Cathepsin L1 (CtsL1) in Drosophila melanogaster

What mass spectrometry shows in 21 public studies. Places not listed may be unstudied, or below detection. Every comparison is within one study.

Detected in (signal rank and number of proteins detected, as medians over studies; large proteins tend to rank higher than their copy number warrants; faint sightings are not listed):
embryo; rank 70 of 1600 (1 study)
male accessory gland; rank 130 of 1500 (1 study)
whole body; rank 340 of 3100 (3 studies, 240 to 390)
prepupa; rank 560 of 6900 (1 study)
flight muscle; rank 340 of 2200 (1 study)
testis; rank 640 of 5700 (1 study)
head; rank 580 of 4600 (4 studies, 450 to 810)
midgut; rank 460 of 2400 (1 study)
S2R+ cells; rank 690 of 4200 (1 study)
larva; rank 920 of 5100 (2 studies, 550 to 1300)
S2 cells; rank 550 of 1400 (1 study)
S2 cells (Drosophila melanogaster with Cricket paralysis virus); rank 600 of 1400 (1 study)
preblastoderm embryo extract; rank 810 of 2500 (1 study)
female reproductive tract; rank 810 of 1700 (1 study)

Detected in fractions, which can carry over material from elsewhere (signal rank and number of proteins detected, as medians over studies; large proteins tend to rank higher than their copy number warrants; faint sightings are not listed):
S2 cells, lipid droplets; rank 100 of 4100 (1 study)
L2-4 cells, membranes; rank 370 of 3900 (1 study)
L2-4 cells, chromatin; rank 370 of 3400 (1 study)
L2-4 cells, cytoplasm; rank 490 of 3300 (1 study)
L2-4 cells, soluble nuclear extract; rank 540 of 3800 (1 study)
L2-4 cells, final pellet; rank 510 of 3300 (1 study)
brain, mitochondria; rank 430 of 2000 (1 study)
embryo, nucleus; rank 800 of 3600 (1 study)

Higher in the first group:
midguts of w1118 Drosophila melanogaster animals | 0 h RPF vs -4 h RPF | 2.4x (n=4)

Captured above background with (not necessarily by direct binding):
NeutrAvidin pull-downs of biotinylated proteins from fat body of Drosophila melanogaster larvae 6 h after wing imaginal disc ablation | Golgi Mgat2-TurboID vs cytosolic V5-TurboID labeling | 3x (n=3)
NeutrAvidin pull-downs of biotinylated proteins from fat body of Drosophila melanogaster larvae 6 h after wing imaginal disc ablation | ER BirA*G3-ER vs cytosolic V5-TurboID labeling | 2.2x (n=3)
NeutrAvidin pull-downs of biotinylated proteins from fat body of Drosophila melanogaster larvae 0 h after wing imaginal disc ablation | Golgi Mgat2-TurboID vs cytosolic V5-TurboID labeling | 2.9x (n=3)
GFP-trap pull-downs from Drosophila S2R+ cells | Myc-GFP-Hakai long pull-down vs Myc-GFP alone | 3.1x (n=2)